## Danio rerio Ribosomal protein L7-like 1 (rpl7l1) [Q6PFJ0]

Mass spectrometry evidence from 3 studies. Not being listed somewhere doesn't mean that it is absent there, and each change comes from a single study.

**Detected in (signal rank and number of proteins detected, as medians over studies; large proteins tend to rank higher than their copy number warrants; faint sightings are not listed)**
- liver	#1300 of 5200 (1 study)
- PAC2 cells	#1400 of 6400 (1 study)
- larval trunk	#2300 of 5700 (1 study)

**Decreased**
- day 28 (late stationary phase) vs day 4 (early exponential phase) — zebrafish PAC2 embryonic cell line cultured cells — 1.6× (n=3)
- day 18 (early stationary phase) vs day 7 (mid-exponential phase) — zebrafish PAC2 embryonic cell line cultured cells — 1.5× (n=3)